# Probable M18 family aminopeptidase 2 (apeB), Pseudomonas putida

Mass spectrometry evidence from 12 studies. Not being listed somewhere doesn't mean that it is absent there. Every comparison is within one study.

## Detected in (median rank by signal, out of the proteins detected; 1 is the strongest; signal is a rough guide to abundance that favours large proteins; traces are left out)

cultured cells — #690 of 1900 (11 studies, middle half 510 to 990)

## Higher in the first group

24 h vs 8 h in deepwell plates [Pseudomonas putida KT2440 engineered strain 2595]: 11x (n=3)
48 h vs 8 h in deepwell plates [Pseudomonas putida KT2440 engineered strain 2595]: 35x (n=3)
CRISPRi of PP_0812, PP_0815 vs control strain [Pseudomonas putida KT2440 isoprenol-producing CRISPRi strains]: 1.9x (n=3)